== rabif Guanine nucleotide exchange factor MSS4 in Danio rerio [Q6DGQ2] ==

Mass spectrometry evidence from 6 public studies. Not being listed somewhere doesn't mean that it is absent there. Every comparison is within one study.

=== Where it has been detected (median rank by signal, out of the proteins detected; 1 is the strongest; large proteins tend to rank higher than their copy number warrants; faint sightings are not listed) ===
- liver  no. 1800 of 5200 (1 study)
- PAC2 cells  no. 2200 of 6400 (1 study)
- larval trunk  no. 2200 of 5700 (1 study)
- sperm  no. 2900 of 4700 (1 study)
- larva  no. 3800 of 6000 (1 study)

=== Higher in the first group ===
- whole eyes of adult zebrafish | bbs1 knockout vs wild type | quantified only in bbs1 knockout (n=4)